Salmonella enterica hupB DNA-binding protein HU-beta [FQ312003.1_prot_CBW16546.1_446]

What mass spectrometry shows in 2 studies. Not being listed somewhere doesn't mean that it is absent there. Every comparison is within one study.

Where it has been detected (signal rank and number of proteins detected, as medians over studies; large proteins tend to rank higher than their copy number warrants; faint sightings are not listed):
cultured cells; #120 of 1600 (2 studies, 66 to 170)

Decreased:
Salmonella enterica serovar Typhimurium SL1344 cultures grown in LB 0.3 M NaCl for 4 h; 1 mM indole vs mock: 1.5x (n=4)
Salmonella enterica serovar Typhimurium SL1344 cultures grown in LB 0.3 M NaCl for 4 h; 1 mM 6-methylindole vs mock: 1.3x (n=4)
Salmonella enterica serovar Typhimurium SL1344 cultures grown in LB 0.3 M NaCl for 4 h; 0.25 mM 7-methylindole vs mock: 1.4x (n=4)
Salmonella enterica serovar Typhimurium SL1344 cultures grown in LB 0.3 M NaCl for 4 h; 1 mM 7-methylindole vs mock: 1.4x (n=4)